# GPT2, Aminotran_1_2 domain-containing protein in Gallus gallus

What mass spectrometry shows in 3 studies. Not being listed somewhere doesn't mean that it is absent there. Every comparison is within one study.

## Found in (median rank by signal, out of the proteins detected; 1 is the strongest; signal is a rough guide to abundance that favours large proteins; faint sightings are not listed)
liver | no. 1700 of 5300 (1 study)
DT40 cells | no. 3900 of 6100 (1 study)

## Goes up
day 15 vs day 1 of chondrogenic culture — chondrogenic micromass cultures from chicken embryonic limb bud chondroprogenitor cells — 2.3x (n=3)